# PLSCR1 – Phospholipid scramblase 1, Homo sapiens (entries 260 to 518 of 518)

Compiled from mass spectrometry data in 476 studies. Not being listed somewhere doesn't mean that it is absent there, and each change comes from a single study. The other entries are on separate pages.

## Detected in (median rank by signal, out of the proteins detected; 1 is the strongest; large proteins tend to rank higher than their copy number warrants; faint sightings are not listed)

* MCF7 cells: rank 4600 of 8100 (6 studies, 2000 to 5400)
* ARPE-19 cells: rank 4200 of 6600 (2 studies, 3300 to 5100)
* kidney cortex: rank 4100 of 6200 (1 study)
* foreskin fibroblasts: rank 4000 of 5900 (2 studies, 1900 to 6100)
* DU145 cells: rank 4100 of 6200 (2 studies, 3900 to 4300)
* SKM-1 cells: rank 4000 of 6000 (1 study)
* PC-3 cells: rank 4800 of 8300 (2 studies, 4500 to 5000)
* cultured cancer cells: rank 4800 of 8300 (1 study)
* SK-MEL-147 cells: rank 4800 of 8000 (1 study)
* GAMG cells: rank 4500 of 7000 (2 studies, 3900 to 5100)
* LS1034 cells: rank 4800 of 7900 (1 study)
* OVCAR-3 cells: rank 5000 of 8700 (2 studies, 4000 to 6000)
* BT-20 cells: rank 4900 of 8100 (1 study)
* synovial membrane: rank 4500 of 7000 (1 study)
* NCI-H1975 cells: rank 4900 of 7900 (1 study)
* jejunal mucosa: rank 4400 of 6400 (1 study)
* HCT116 cells: rank 4900 of 7800 (7 studies, 1700 to 6000)
* glioma stem cells: rank 5100 of 8500 (2 studies, 4100 to 6100)
* PANC-1 cells: rank 4800 of 7600 (2 studies, 3800 to 5800)
* U937 cells: rank 4800 of 7300 (1 study)
* RD cells: rank 5000 of 7700 (2 studies, 3000 to 6900)
* retinal pigment epithelium: rank 4800 of 7100 (1 study)
* WM239A cells: rank 4900 of 7200 (1 study)
* T-REx-293 cells: rank 5500 of 8900 (1 study)
* HFFF-TERT fibroblasts (Homo sapiens with human cytomegalovirus): rank 4900 of 7300 (1 study)
* A375 cells: rank 5000 of 7400 (2 studies, 4000 to 6000)
* 1BR3-hTERT cells: rank 5200 of 7400 (1 study)
* OPM-2 cells: rank 5500 of 8100 (1 study)
* SNU-C5 cells: rank 5400 of 8000 (1 study)
* HEK293 Flp-In cells: rank 5800 of 8400 (1 study)
* SNU-C5 cells (Homo sapiens with Escherichia coli): rank 6000 of 9100 (1 study)
* lentoid bodies: rank 5900 of 8700 (1 study)
* NCI-H660 cells: rank 6600 of 9500 (1 study)
* embryoid bodies: rank 6700 of 9500 (1 study)

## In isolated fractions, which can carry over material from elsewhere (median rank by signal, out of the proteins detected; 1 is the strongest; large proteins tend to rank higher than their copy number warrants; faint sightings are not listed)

* AGS cells, extracellular vesicles: rank 87 of 1400 (1 study)
* COLO 205 cells, extracellular vesicles: rank 120 of 2100 (1 study)
* ARPE-19 cells, extracellular vesicles: rank 130 of 1700 (1 study)
* ascites, extracellular vesicles: rank 120 of 1500 (1 study)
* AGS cells, extracellular vesicles (Homo sapiens with Helicobacter pylori): rank 140 of 1600 (1 study)
* ARPE-19 cells, early endosomes: rank 180 of 2600 (1 study)
* KG-1a cells, SMA-resistant membranes: rank 240 of 2700 (1 study)
* urine, extracellular vesicles: rank 170 of 1300 (8 studies, middle half 110 to 260)
* LoVo cells, extracellular vesicles: rank 230 of 2000 (1 study)
* ARPE-19 cells, late endosomes: rank 280 of 2400 (1 study)
* vascular smooth muscle cells, extracellular vesicles: rank 360 of 3900 (1 study)
* amniotic fluid, extracellular vesicles: rank 350 of 3400 (3 studies, 310 to 1100)
* MCF10A cells, extracellular vesicles: rank 290 of 2100 (1 study)
* red blood cells, membranes: rank 220 of 1100 (1 study)
* K562 cells, SMA-resistant membranes: rank 180 of 710 (1 study)
* K562 cells, lysosomes: rank 480 of 3700 (1 study)
* Caco-2 cells, extracellular vesicles: rank 320 of 1700 (1 study)
* HEK293T cells, lysosomes: rank 410 of 2600 (1 study)
* MOLM-14 cells, extracellular vesicles: rank 440 of 2800 (1 study)
* HL-60 cells, SMA-resistant membranes: rank 320 of 1400 (1 study)
* dermal fibroblasts, extracellular matrix: rank 330 of 1400 (1 study)
* HT-29 cells, extracellular vesicles: rank 450 of 2300 (1 study)
* Jurkat cells, SMA-resistant membranes: rank 370 of 1500 (1 study)
* DOK cells, migrasomes: rank 460 of 2300 (1 study)
* lung, extracellular vesicles: rank 460 of 1800 (1 study)
* MDA-MB-231 cells, extracellular vesicles: rank 450 of 1800 (1 study)
* breast fibroblasts, extracellular vesicles: rank 480 of 1900 (1 study)
* glomerulus, cellular fraction: rank 540 of 2300 (1 study)
* HCT116 cells, extracellular vesicles: rank 510 of 1800 (1 study)
* K562 cells, lysosomal insoluble fraction: rank 790 of 3600 (1 study)
* MCF-7 cells, extracellular vesicles: rank 620 of 2100 (1 study)
* A549 cells, late endosomes (Homo sapiens with Influenza A virus): rank 1200 of 7200 (1 study)
* N/TERT keratinocytes, cell surface: rank 800 of 2800 (1 study)
* LAPC-4 cells, extracellular vesicles: rank 1200 of 5600 (1 study)
* HCT116 cells, nucleus: rank 1100 of 4700 (1 study)
* cerebral cortex, microvessels: rank 1300 of 6100 (1 study)
* A549 cells, early endosomes (Homo sapiens with Influenza A virus): rank 1400 of 7400 (1 study)
* metastatic melanoma tissue, extracellular vesicles: rank 1400 of 6000 (1 study)
* nasal epithelial cells, mucus: rank 1200 of 4000 (1 study)
* IMR-90 cells, soluble fraction: rank 1600 of 7100 (1 study)
* engineered vascular tissue, soluble extract: rank 1800 of 8100 (1 study)

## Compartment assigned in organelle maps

* plasma membrane: MRC-5 cells, fibroblasts, HFFF2 cells, NCI-H322 cells, HEK293 cells, A549 cells

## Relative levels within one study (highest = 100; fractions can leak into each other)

* esophagus cancer cell lines 100, upper aerodigestive tract cancer cell lines 93, urinary tract cancer cells 81, pancreas cancer cell lines 75, down to autonomic ganglia cancer cell lines 17
* HCC70 cells 100, HCC1937 cells 75, BT-549 cells 72, HCC1187 cells 66, down to SK-BR-3 cells 30
* SUM149PT cells 100, HCC1143 cells 53, HCC38 cells 37, BT-20 cells 29, down to T47D cells 16
* HCC1937 cells 100, MDA-MB-468 cells 91, HCC1599 cells 73, MDA-MB-231 cells 54, down to SUM185PE cells 29
* SK-MEL-3 cells 100, G-361 cells 64, RPMI-7951 cells 11, SH-4 cells 10, down to A375 cells 3
* COG-LL-394h cells 100, COG-LL-355h cells 94, CCRF-SB cells 90, DND-41 cells 85, down to NALL-1 cells 21
* KYSE-270 cells 100, SU.86.86 cells 94, TT cells 37, COR-L24 cells 31
* A431 cells 100, LPS141 cells 66, K562 cells 48, SK-MEL-2 cells 42, down to Jurkat cells 9
* SW1990 cells 100, HPAC cells 71, Panc 10.05 cells 58, AsPC-1 cells 29, down to MIA PaCa-2 cells 1
* GIN8 cells membranes 100, GIN28 cells membranes 96, GIN31 cells membranes 92, astrocytes membranes 40
* MOLM-16 cells 100, NOMO-1 cells 78, K562 cells 43

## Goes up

* BRAF-inhibitor-resistant human A375R melanoma cells selected with PLX4032 vs human A375 melanoma cells | BRAF-inhibitor-resistant A375R vs parental A375, both DMSO-treated | 1.7-fold (n=4)
* human A549 cells expressing doxycycline-induced V5-tagged proteins | IFNα (500 U/ml, 16 h) vs no IFNα, in V5-EGFP expressing cells | quantified only in EGFP IFN (n=3)
* human A549 cells with doxycycline-induced expression of a V5-tagged protein | interferon alpha (500 U/mL, 16 h) vs untreated, in eGFP-expressing cells | quantified only in eGFP IFN (n=3)
* human A549 lung epithelial cells carrying an ISG15-promoter Renilla reporter (AIR cells) | wild-type IFN-beta 10x vs mock | 3.8-fold (n=3)
* human A549 lung epithelial cells carrying an ISG15-promoter Renilla reporter (AIR cells) | IFN-beta deltaS13 1x vs mock | 3.1-fold (n=3)
* human A549 lung epithelial cells carrying an ISG15-promoter Renilla reporter (AIR cells) | IFN-beta deltaS13 10x vs mock | 3.9-fold (n=3)
* human A673 Ewing sarcoma cells | 3D culture vs 2D adherent culture, control shGFP cells | 1.3-fold (n=3)
* human stem cell-derived lung alveolar type II epithelial cells | nsp15 H235A EndoU mutant vs wild-type SARS-CoV-2 (48 h) | 2.1-fold (n=3)
* human stem cell-derived lung alveolar type II epithelial cells | nsp15 H235A EndoU mutant vs wild-type SARS-CoV-2 (72 h) | 2-fold (n=3)
* human stem cell-derived lung alveolar type II epithelial cells | nsp15 K290A EndoU mutant vs wild-type SARS-CoV-2 (72 h) | 2.8-fold (n=3)
* primary B cells isolated from human peripheral blood and cultured | EBV infection (2 days) vs uninfected | 4.3-fold (n=3)
* primary B cells isolated from human peripheral blood and cultured | EBV infection (4 days) vs uninfected | 5.2-fold (n=3)
* primary B cells isolated from human peripheral blood and cultured | EBV infection (7 days) vs uninfected | 4.5-fold (n=3)
* primary B cells isolated from human peripheral blood and cultured | EBV infection (14 days) vs uninfected | 3.2-fold (n=3)
* primary B cells isolated from human peripheral blood and cultured | EBV infection (28 days) vs uninfected | 3.1-fold (n=3)
* purified blood neutrophil granulocytes from humans | leukocyte adhesion deficiency vs healthy | 1.6-fold (n=3)
* human blood outgrowth endothelial cells grown in culture | interferon gamma vs untreated | 2.3-fold (n=3)
* cultured human brain endothelial cells | interferon gamma vs untreated | 3.1-fold (n=3)
* primary normal human bronchial epithelial cells (NHBE) grown in culture | SARS-CoV infection vs mock, both vehicle-treated | 2.3-fold (n=6)
* primary normal human bronchial epithelial cells (NHBE) grown in culture | SARS-CoV-2 infection vs mock, both vehicle-treated | 2.3-fold (n=6)
* human BT-12 atypical teratoid/rhabdoid tumor cells | KIF3A knockdown vs control siRNA | 4.5-fold (n=4)
* human BT-549 breast cancer cells vs human MCF-10A breast epithelial cells | BT-549 triple-negative breast cancer cells vs non-tumorigenic MCF-10A cells | 3.7-fold (n=9)
* human Caco-2 cells | TNFa-mix vs untreated | 5.7-fold (n=6)
* human Caco-2 cells | SARS-CoV-2 infection (24 h) vs mock | 1.6-fold (n=3)
* human Calu-3 lung adenocarcinoma cells | ancestral SARS-CoV-2 (3 days) vs UV-inactivated ancestral virus | 1.9-fold (n=3)
* human Calu-3 lung adenocarcinoma cells | ancestral SARS-CoV-2 (3 days) vs not infected | 1.9-fold (n=3)
* human Calu-3 lung adenocarcinoma cells | alpha variant SARS-CoV-2 (3 days) vs not infected | 1.6-fold (n=3)
* human Calu-3 lung adenocarcinoma cells | ancestral SARS-CoV-2 (7 days) vs UV-inactivated ancestral virus | 1.8-fold (n=3); this study has 2 more such comparisons
* primary human CD4 T cells | 100 U interferon-beta vs vehicle at time point 6 | 1.6-fold (n=4)
* primary human CD4 T cells | 100 U interferon-beta vs vehicle at time point 7 | 3.4-fold (n=4)
* primary human CD4 T cells | 1000 U interferon-beta vs vehicle at time point 7 | 3.8-fold (n=4)
* formalin-fixed paraffin-embedded tissue from colorectal cancer patients | primary colorectal cancer tumour vs normal colon tissue | 1.8-fold (n=16)
* differentiated epithelial cells of human colon organoids grown in vitro vs stem cells of human colon organoids grown in vitro | differentiated cells vs stem cells | 1.6-fold (n=3)
* embryoid bodies differentiated from human HS980 embryonic stem cells vs human HS980 embryonic stem cells | embryoid body differentiation vs undifferentiated stem cells | 1.7-fold (n=3)
* pan-cytokeratin-positive keratinocytes laser-microdissected from FFPE skin biopsies of people | toxic epidermal necrolysis vs healthy skin | quantified only in TEN (n=5)
* subcellular fractions of human fibroblast cells | Sendai virus infection vs uninfected | 1.8-fold (n=3)
* human fibroblast cells | Sendai virus (6 h) vs uninfected | 1.3-fold (n=2)
* human fibroblast cells | Sendai virus (8 h) vs uninfected | 1.6-fold (n=2)
* human gingival fibroblasts cultured in vitro | HSV-1 infection 36 h vs 0 h | 4-fold (n=3)
* human gingival fibroblasts cultured in vitro | HSV-1 infection 48 h vs 0 h | 3.8-fold (n=3)
* human gingival fibroblasts cultured in vitro | HSV-1 infection 72 h vs 0 h | 4.7-fold (n=3)
* human HAP1 cells | USP18 knockout vs wild type, both treated with IFN | 2.6-fold (n=3)
* human HAP1 cells | IFNα2a vs untreated, in USP18 knockout | quantified only in KO + IFN (n=3)
* human HAP1 wild-type cells | IFNγ vs untreated | 1.6-fold (n=3)
* CD34-positive hematopoietic stem cells from mobilized peripheral blood of healthy donors, expanded in vitro | 14 days on 3D PDMS scaffolds vs day 0 | 1.6-fold (n=4)
* human HMC3 microglial cells | Torin2 (24 h) vs DMSO | 2.7-fold (n=3)
* human HT-1080 fibrosarcoma cells | RSL3 vs vehicle (DMSO) | 1.3-fold (n=3)
* human HT-29 colorectal adenocarcinoma cells | 50 µM mitragynine (24 h) vs DMSO vehicle | 1.6-fold (n=5)
* human Huh7 cells | 10 µM DUBTAC A1 (48 h) vs DMSO | 1.7-fold (n=3)
* cultured human umbilical vein endothelial cells | interferon gamma vs untreated | 2.2-fold (n=3)
* human imBMEP-A immortalized bone marrow erythroid progenitor cells | day 7 vs day 0 of differentiation | 3.2-fold (n=8)
* proliferative early-passage human IMR90 lung fibroblasts | serum starvation (0.01% FBS, 1 day) vs complete medium | 1.7-fold (n=3)
* human induced pluripotent stem cells differentiated into keratinocytes in culture | day 17 of differentiation vs day 0 | 1.8-fold (n=5)
* human induced pluripotent stem cells differentiated into keratinocytes in culture | passage 0 vs day 17 of differentiation | 2.4-fold (n=5)
* human Ff-I01 iPSCs differentiated into hepatocyte-like cells in 2D culture | day 4 of differentiation vs day 0 iPSCs | 4.5-fold (n=2)
* human Ff-I01 iPSCs differentiated into hepatocyte-like cells in 2D culture | day 7 of differentiation vs day 0 iPSCs | 3.8-fold (n=3)
* human Ff-I01 iPSCs differentiated into hepatocyte-like cells in 2D culture | day 9 of differentiation vs day 0 iPSCs | 2.6-fold (n=3)
* human Ff-I01 iPSCs differentiated into hepatocyte-like cells in 2D culture | day 11 of differentiation vs day 0 iPSCs | 1.5-fold (n=3); this study has 3 more such comparisons
* human JMSU1 bladder cancer cells | erdafitinib-resistant vs parental | 1.8-fold (n=3)
* human K562 cells with SNORD127 gene inactivated | PMA vs untreated, in SNORD127-inactivated cells | 1.9-fold (n=3)
* lysosomes isolated by Lyso-IP from human K562 CRISPRi cells (total lysosomal extract) | MYLIP knockdown vs non-targeting control | 1.7-fold (n=3)
* cultured human kidney endothelial cells | interferon gamma vs untreated | 3-fold (n=3)
* RIPA-soluble protein fraction of human liver tissue | severe alcohol-related hepatitis vs healthy liver | 2.9-fold (n=11)
* RIPA-soluble protein fraction of human liver tissue | severe alcohol-related hepatitis vs alcohol-related cirrhosis | 1.7-fold (n=12)
* RIPA-insoluble protein fraction of human liver tissue | severe alcohol-related hepatitis vs healthy liver | quantified only in Alcoholic hepatitis (n=11)
* RIPA-insoluble protein fraction of human liver tissue | severe alcohol-related hepatitis vs alcohol-related cirrhosis | 2.7-fold (n=11)
* membrane proteins from human lung adenocarcinoma cell lines | CL1-5 cell line vs CL1-0 cell line | 2.1-fold (n=3)
* human MCF7 breast cancer cells | CDS2 knockout vs control sgRNA | 2.3-fold (n=4)
* human MDA-MB-231 breast cancer cells | palbociclib (7 days) vs DMSO, serum-free medium for the last 24 h | 1.4-fold (n=3)
* human melanoma cells (total cell lysate) | cytokine treatment vs untreated | 10-fold (n=3)
* human MHH-ES-1 Ewing sarcoma cells with doxycycline-inducible EWSR1-FLI1 shRNA | doxycycline-induced EWSR1-FLI1 knockdown vs untreated | 2.6-fold (n=3)
* surface proteins of human monocyte-derived macrophages differentiated in culture from CD14+ blood monocytes | interferon gamma (M1 polarisation) vs M-CSF-only control | 2-fold (n=2)
* in vitro polarized macrophages derived from blood monocytes of healthy donors | M1 polarization (LPS + IFN-gamma) vs M2 polarization (IL-4 + IL-13) | 2.9-fold (n=3)
* primary human nasal epithelial cells differentiated at air-liquid interface | SARS-CoV-2 infection (72 h) vs mock infection | 2.1-fold (n=6)
* human NB1 neuroblastoma cells | ALKAL2 (24 h) vs untreated | 1.7-fold (n=2)
* human NCI-H1944 lung adenocarcinoma cells | IFN-γ (48 h) vs no IFN-γ, both with negative control siRNA | 1.6-fold (n=3)
* human NCI-H1944 lung adenocarcinoma cells | IFN-γ (24 h) vs no IFN-γ, both with PTP4A1 siRNA | 1.3-fold (n=3)
* human NCI-H1944 lung adenocarcinoma cells | IFN-γ (48 h) vs no IFN-γ, both with PTP4A1 siRNA | 2-fold (n=3)
* human NCI-H660 cells | compound T (48 h) vs DMSO | 1.8-fold (n=3)
* human OCI-Ly18 diffuse large B cell lymphoma cells | DOT1L inhibitor plus EZH2 inhibitor vs DMSO | 1.5-fold (n=4)
* human OCI-Ly8 diffuse large B cell lymphoma cells | EZH2 inhibitor vs DMSO | 2.3-fold (n=4)
* human OCI-Ly8 diffuse large B cell lymphoma cells | DOT1L inhibitor plus EZH2 inhibitor vs DMSO | 3-fold (n=4)
* human OVCAR3 ovarian cancer cells | wheldone (1 µM, 24 h) vs DMSO | 1.7-fold (n=3)
* human PaTu-8902 pancreatic cancer cells | 500 nM brequinar (7 days) vs DMSO | 2.5-fold (n=3)
* human PaTu-8902 pancreatic cancer cells | 5 uM brequinar (7 days) vs DMSO | 2-fold (n=3)
* human RD-ES Ewing sarcoma cells with doxycycline-inducible EWSR1-FLI1 shRNA | doxycycline-induced EWSR1-FLI1 knockdown vs untreated | 1.7-fold (n=3)
* primary human retinal endothelial cells | miR-143 mimic vs scrambled control miRNA | 2.1-fold (n=4)
* in vitro differentiated human SGBS adipocytes | 10 µM TBBPA vs DMSO (8 days) | 2.1-fold (n=4)
* human SKOV3-IP1 ovarian cancer cells | 500 nM decitabine vs untreated | 3.3-fold (n=3)
* human SNU-C5 colorectal cancer cells | IFNγ priming vs no priming, both infected with EPEC-0 for 2 h | 1.8-fold (n=2)
* human SNU-C5 colorectal cancer cells | IFNγ priming vs no priming, both infected with EPEC-1 for 2 h | 1.5-fold (n=2)
* sonicate fluid from arthroplasty components removed at revision surgery from people | periprosthetic joint infection vs non-infectious arthroplasty failure | 3-fold (n=24)
* PMA-differentiated human THP-1 cells expressing dCas9-KRAB (CRISPRi) | LPS (100 ng/ml, 8 h) vs unstimulated | 2.8-fold (n=6)
* culture supernatant of human THP-1 cells | TNF plus cycloheximide (24 h) vs before treatment | quantified only in 24 h (n=4)
* PMA-differentiated human THP-1 macrophages | heat-inactivated MVA (12 h) vs mock-infected (12 h) | 2.7-fold (n=2)
* PMA-differentiated human THP-1 macrophages | LPS + IFNγ (48 h) vs PBS control | 6.8-fold (n=4)
* human TOV-112D ovarian cancer cells treated with transfection reagent | tRNALeu(TAA) transfection vs no tRNA, both with 100 nM camptothecin | 7.2-fold (n=3)
* tissue-engineered human veins | reconditioning with whole blood vs decellularized | 1.9-fold (n=15)

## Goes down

* migrasomes purified from human 786-O renal carcinoma cells | ITM2B knockdown vs control | 1.5-fold (n=3)
* BRAF-inhibitor-resistant human A375R melanoma cells selected with PLX4032 | CR-1-31-B (10 nM, 36 h) vs DMSO | 1.5-fold (n=4)
* adrenal gland tissue from children | adrenocortical tumour vs normal adrenal tissue | 2.8-fold (n=32)
* human ASC/TERT1 adipose-derived mesenchymal stem cells carrying an empty vector | osteogenic induction for 14 days vs growth medium (day 0), mock control cells | 4.4-fold (n=3)
* human ASC/TERT1 adipose-derived mesenchymal stem cells carrying a control shRNA vector | osteogenic induction for 14 days vs growth medium (day 0), control shRNA cells | 3.6-fold (n=3)
* surgically resected breast tissue from patients with triple-negative breast cancer | triple-negative breast tumor vs matched adjacent non-tumor tissue | 2.4-fold (n=9)
* human neural stem cells differentiated in culture for 14 days vs human neural stem cells in culture | 14 days of differentiation (PBS) vs undifferentiated | 1.7-fold (n=3)
* human HCC827 lung adenocarcinoma cells | gefitinib-resistant HCC827/GR vs parental HCC827 | 2.2-fold (n=3)
* human HCT-116 colon cancer cells | CB039 (24 h) vs DMSO | 1.6-fold (n=4)
* human HCT116 cells | indisulam (24 h) vs DMSO | 2.1-fold (n=6)
* extracellular vesicles from human HEK-293T cells | TSPAN2 overexpression vs CD63 overexpression | 1.7-fold (n=3)
* proliferative early-passage human IMR90 lung fibroblasts | Inflachromene (5 days) vs untreated | 1.6-fold (n=3)
* induced hepatocytes differentiated from human iPSCs in culture vs human induced pluripotent stem cells | induced hepatocytes vs iPSCs, both control | 2-fold (n=5)
* human hiPSC-derived Ngn2-induced neurons vs human hiPSCs | Ngn2-induced neurons (18 days) vs hiPSCs | 22-fold (n=2)
* H9 human embryonic stem cells differentiating into induced neurons by NGN2 induction | day 2 vs day 0 of neuronal differentiation | 1.4-fold (n=2)
* H9 human embryonic stem cells differentiating into induced neurons by NGN2 induction | day 4 vs day 0 of neuronal differentiation | 1.8-fold (n=2)
* H9 human embryonic stem cells differentiating into induced neurons by NGN2 induction | day 6 vs day 0 of neuronal differentiation | 2.2-fold (n=2)
* H9 human embryonic stem cells differentiating into induced neurons by NGN2 induction | day 8 vs day 0 of neuronal differentiation | 2.4-fold (n=2); this study has 2 more such comparisons
* human iPSC-derived cells carrying doxycycline-inducible NGN2, cultured feeder-free | day 7 of neuronal induction vs undifferentiated iPSCs | quantified only in iPSC (n=3)
* human induced pluripotent stem cells 201B7 vs human dermal fibroblasts HDF1388 in culture | iPSC 201B7 vs parental dermal fibroblasts | 1.6-fold (n=3)
* human KOLF2.1J iPSCs differentiated into neurons in culture | day 3 of neuronal differentiation vs undifferentiated iPSCs | 3.7-fold (n=5)
* human KOLF2.1J iPSCs differentiated into neurons in culture | day 7 of neuronal differentiation vs undifferentiated iPSCs | quantified only in day 0 (n=5)
* human KOLF2.1J iPSCs differentiated into neurons in culture | day 10 of neuronal differentiation vs undifferentiated iPSCs | quantified only in day 0 (n=5)
* human KOLF2.1J iPSCs differentiated into neurons in culture | day 14 of neuronal differentiation vs undifferentiated iPSCs | quantified only in day 0 (n=5); this study has 2 more such comparisons
* human K029A melanoma cells | chronic BRAF-inhibitor resistant vs parental, both DMSO-treated | 4.1-fold (n=3)
* human KGN granulosa tumor cells | PUM2 siRNA vs non-targeting siRNA | 1.8-fold (n=3)
* human macrophages cultured on type I collagen | M2a vs M1 polarization, both in 2D culture | 3.9-fold (n=2)
* human macrophages cultured on type I collagen | M2a vs M1 polarization, both in 3D collagen gel | 10-fold (n=2)
* human MCF7 breast cancer cells | tamoxifen-resistant (TAMR) vs parental, both serum-starved and unstimulated | 3.2-fold (n=3)
* human MCF7 breast cancer cells | long-term estrogen-deprived (LTED) cells in their own estrogen-free medium vs parental cells in normal medium | 2-fold (n=3)
* human MCF7 breast cancer cells | tamoxifen-resistant (TAMR) cells with 4-hydroxytamoxifen vs parental cells in normal medium | 2.8-fold (n=3)
* human MM.1S multiple myeloma cells | E14 (1 µM, 18 h) vs DMSO | 2.2-fold (n=4)
* human NB1 neuroblastoma cells | ALKAL2 with lorlatinib vs ALKAL2 alone, 24 h | 1.7-fold (n=2)
* human NCI-H510 small cell lung cancer cells with doxycycline-inducible ONECUT2 | ONECUT2 induction with doxycycline vs uninduced | 1.7-fold (n=4)
* human OE33 oesophageal adenocarcinoma cells | radioresistant OE33R vs parental radiosensitive OE33P | 1.7-fold (n=4)
* human PANC-1 pancreatic cancer cells | PRLX-93936 (500 nM, 10 h) vs DMSO | 2.7-fold (n=3)
* human pancreatic ductal adenocarcinoma cells | JWJ-01-306 (3 days) vs DMSO | 2.4-fold (n=3)
* human pancreatic ductal adenocarcinoma cells | JWJ-01-306 (5 days) vs DMSO | 1.7-fold (n=3)
* sputum of adults and adolescents | primary ciliary dyskinesia vs cystic fibrosis before therapy | 2.4-fold (n=29)
* sputum of people with cystic fibrosis | ELX/TEZ/IVA treatment vs baseline before treatment | 2.1-fold (n=23)
* human T-5H-FC#1 myxoid liposarcoma model cells transduced with lentiviral shRNA, grown as adherent monolayer cultures | GPX1 shRNA knockdown vs non-targeting control shRNA | 2.4-fold (n=3)
* human UM-Chor1 chordoma cells expressing Cas9 | TBXT-inhibiting DARPin D4 vs control DARPin E3_5, both with non-targeting sgRNA | 4.5-fold (n=3)
* human UM-Chor1 chordoma cells expressing Cas9 | TBXT-inhibiting DARPin D4 vs control DARPin E3_5, both with IGFBP3 knockout | 3-fold (n=3)
* urine of people in living kidney transplantation | recipients 4 weeks after transplantation vs donors before transplantation | 2-fold (n=23)
* urine of people in living kidney transplantation | recipients 1 year after transplantation vs donors before transplantation | 2.1-fold (n=4)

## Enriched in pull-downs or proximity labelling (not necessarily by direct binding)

* anti-HA pull-downs from human A549 cells expressing HA-tagged viral proteins | HA-SARS-CoV NSP6 pull-down vs control pull-down | quantified only in SARS NSP6 (n=4)
* anti-V5 pull-downs from human A549 cells expressing doxycycline-induced V5-tagged proteins | V5-FFAR2 pull-down vs V5-EGFP pull-down, both after IFNα | quantified only in FFAR2 IFN (n=3)
* neutravidin pull-downs of clicked probe-labeled proteins from human epithelial cancer cells | x-alk-TA probe with UV vs without UV | quantified only in x-alk-TA UV (n=4)
* anti-HA pull-downs from human glioblastoma cells | CD47 pull-down vs control vector | quantified only in CD47 full length (n=3)
* BirA*-FLAG bait BioID streptavidin pull-downs from human Flp-In T-REx 293 cells | Kir2.1 wild-type BioID vs transmembrane control BioID | quantified only in Kir2.1 WT (n=3)
* acyl-biotin exchange streptavidin pull-downs from human HEK293 cells | hydroxylamine-treated (S-palmitoylated protein enrichment) vs no hydroxylamine control | quantified only in hydroxylamine (n=4)
* lysosome immunoprecipitations from human 293T cells expressing tagged TMEM192 | TMEM192-3xHA vs TMEM192-2xFLAG IP, in parental cells | quantified only in PAR HA LysoIP (n=4)
* lysosome immunoprecipitations from human 293T cells expressing tagged TMEM192 | TMEM192-3xHA vs TMEM192-2xFLAG IP, in TECPR2 mutant cells | 4.2-fold (n=4)
* probe-labelled, click-enriched proteins from human HEK293T cells overexpressing ZDHHC20 | ZDHHC20(Y181G) vs wild-type ZDHHC20, both labelled with 18-Bz probe | 2.1-fold (n=4)
* probe-labelled, click-enriched proteins from human HEK293T cells overexpressing ZDHHC7 | ZDHHC7(L57G) vs wild-type ZDHHC7, both labelled with 20-Bz probe | 2.8-fold (n=4)
* NeutrAvidin pull-downs of clicked lipid-probe-labelled proteins from human HEK293T cells | YnPal probe vs palmitic acid control | quantified only in YnPal wild type (n=2)
* anti-GFP pull-downs from human HEK293T cells transiently expressing split-Venus fragments | FAM134C homodimer pull-down vs Venus fragments alone | quantified only in FAM134C homodimer (n=3)
* acyl-biotin exchange pull-downs from human HEK293T cells | with hydroxylamine vs without hydroxylamine | quantified only in with hydroxylamine (n=2)
* click chemistry streptavidin pull-downs (hydroxylamine eluted) from human HEK293T cells | alk-16 labelling vs DMSO, both hydroxylamine eluted | quantified only in alk-16 (n=3)
* streptavidin pull-downs of APEX2-biotinylated proteins from human HEK293T cells | lysosomal APEX2 (LAMP1) vs cytosolic APEX2 (NES) | 9.6-fold (n=3)
* streptavidin pull-downs of APEX2-biotinylated proteins from human HEK293T cells | late endosome/lysosome APEX2 (LAMTOR1) vs cytosolic APEX2 (NES) | 2.5-fold (n=3)
* streptavidin pull-downs of biotinylated AviTag-ubiquitin from human HEK293T cells co-expressing HA-BirA fusions | BirA-TRIM2 wild type vs BirA alone, no proteasome inhibitor | 2-fold (n=2)
* anti-FLAG pull-downs from human Huh7 cells expressing FLAG-tagged dengue virus envelope protein | wild-type envelope pull-down vs control pull-down | quantified only in Huh7 WT E (n=3)
* anti-FLAG pull-downs from human Huh7 cells expressing FLAG-tagged dengue virus envelope protein | E273T envelope pull-down vs control pull-down | quantified only in Huh7 E273T (n=3)
* anti-GFP pull-downs from human MCF-7 cells overexpressing GFP-tagged proteins vs anti-GFP pull-downs from human MCF-7 cells overexpressing GFP | GFP-TSPN6 pull-down vs GFP alone | 47-fold (n=4)
* anti-HA pull-downs from human renal proximal tubule epithelial cells with CLCN5 deleted | HA-tagged wild-type ClC-5 pull-down vs control pull-down | 2.3-fold (n=3)
* NeutrAvidin pull-downs from polarized human T84 cell monolayers on transwell inserts | basolateral biotinylated pull-down vs non-biotinylated background | 4.3-fold (n=4)

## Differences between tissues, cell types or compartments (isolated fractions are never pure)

* small extracellular vesicles from human cardiac progenitor cell cultures, SEC-separated | P1 vs P2 subpopulation | 2.2-fold lower (n=4)
* cortical brain tissue of healthy adult humans | isolated cerebral vessels vs bulk cortical tissue | 15-fold higher (n=4)
* conditioned medium of human DiFi colorectal cancer cells | exomeres vs extracellular vesicle pellet, 2D culture | quantified only in EV pellet 2D (n=3)
* conditioned medium of human DiFi colorectal cancer cells | supermeres vs extracellular vesicle pellet, 2D culture | quantified only in EV pellet 2D (n=3)
* extracellular vesicles from conditioned medium of human Jurkat cells | 100,000 g pellet vs 10,000 g pellet | 2.6-fold higher (n=3)
* Homo sapiens | low-density vs normal-density neutrophils, both from G-CSF-treated donors | 2.6-fold lower (n=6)

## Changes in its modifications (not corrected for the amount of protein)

* K223 ubiquitylation (GlyGly on lysine) (O15162): left atrial appendage tissue of patients undergoing cardiac valve surgery | atrial fibrillation vs sinus rhythm | 1.6-fold higher (n=3)